Title: ranbp1, Ran-specific GTPase-activating protein, Danio rerio

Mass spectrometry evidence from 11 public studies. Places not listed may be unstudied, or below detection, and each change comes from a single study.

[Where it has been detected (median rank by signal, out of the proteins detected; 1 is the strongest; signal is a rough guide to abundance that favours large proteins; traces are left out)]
- endothelial cells — rank 120 of 2000 (1 study)
- PAC2 cells — rank 510 of 6400 (1 study)
- larva — rank 240 of 1300 (1 study)
- embryo — rank 360 of 2700 (2 studies, 250 to 470)
- larval trunk — rank 600 of 5700 (1 study)
- sperm — rank 640 of 4700 (1 study)
- liver — rank 800 of 5200 (1 study)
- atrium — rank 940 of 5300 (1 study)
- eye — rank 680 of 2700 (1 study)
- ventricle — rank 990 of 5000 (1 study)

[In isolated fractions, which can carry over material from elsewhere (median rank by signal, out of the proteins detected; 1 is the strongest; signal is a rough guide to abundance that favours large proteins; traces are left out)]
- lens, cortex — rank 400 of 1600 (1 study)

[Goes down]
- day 28 (late stationary phase) vs day 4 (early exponential phase), in zebrafish PAC2 embryonic cell line cultured cells: 1.7x (n=3)
- day 18 (early stationary phase) vs day 7 (mid-exponential phase), in zebrafish PAC2 embryonic cell line cultured cells: 1.5x (n=3)